== DCTN3 (Dynactin complex subunit 22 kDa subunit), Macaca fascicularis ==

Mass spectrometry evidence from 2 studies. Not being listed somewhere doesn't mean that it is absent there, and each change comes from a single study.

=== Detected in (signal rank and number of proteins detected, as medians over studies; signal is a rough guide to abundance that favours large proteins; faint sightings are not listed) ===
- cerebral cortex	no. 2500 of 5300 (1 study)
- spinal cord	no. 2900 of 5200 (1 study)

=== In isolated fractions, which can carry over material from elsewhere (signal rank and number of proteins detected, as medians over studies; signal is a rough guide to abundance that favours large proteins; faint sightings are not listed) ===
- cerebral cortex, synaptosomes	no. 1400 of 7900 (1 study)